**UDP-N-acetyl-D-mannosamine dehydrogenase (BT_2945) in Bacteroides thetaiotaomicron**

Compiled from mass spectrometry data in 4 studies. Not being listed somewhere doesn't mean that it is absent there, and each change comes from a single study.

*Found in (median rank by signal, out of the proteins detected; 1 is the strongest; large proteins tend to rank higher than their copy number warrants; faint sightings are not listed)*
• cultured cells (Bacteroides thetaiotaomicron with Agathobacter rectalis)  no. 500 of 2000 (1 study)
• cultured cells  no. 540 of 1900 (4 studies, 500 to 820)

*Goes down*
• rokA (glucokinase) deletion vs wild type — whole cells of Bacteroides thetaiotaomicron VPI-5482 — 1.5-fold (n=5)
• rokA deletion in ppGpp0 background vs ppGpp0 alone — whole cells of Bacteroides thetaiotaomicron VPI-5482 — 1.6-fold (n=6)